Title: CL 16:0_18:1_16:0_18:2

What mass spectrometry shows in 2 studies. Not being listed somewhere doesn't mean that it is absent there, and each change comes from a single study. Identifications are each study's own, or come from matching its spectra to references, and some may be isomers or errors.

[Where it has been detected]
adrenal gland (Mus musculus): 1 study
brown adipose tissue (Mus musculus): 1 study

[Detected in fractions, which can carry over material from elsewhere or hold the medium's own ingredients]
heart, mitochondria (Mus musculus): 1 study

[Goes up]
brown adipose tissue of 8-10 week old male C57BL/6J mice; Fads2 knockout vs wild type: 3.7x (n=3)